Title: vma-10 (V-type proton ATPase subunit G), Neurospora crassa

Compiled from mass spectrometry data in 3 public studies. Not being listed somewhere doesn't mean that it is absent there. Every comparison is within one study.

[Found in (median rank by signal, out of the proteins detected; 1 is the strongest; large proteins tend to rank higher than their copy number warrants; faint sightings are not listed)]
* cultured cells	rank 1500 of 3200 (2 studies, 1300 to 1800)
* conidia	rank 1700 of 3600 (1 study)
* mycelium	rank 1800 of 3600 (1 study)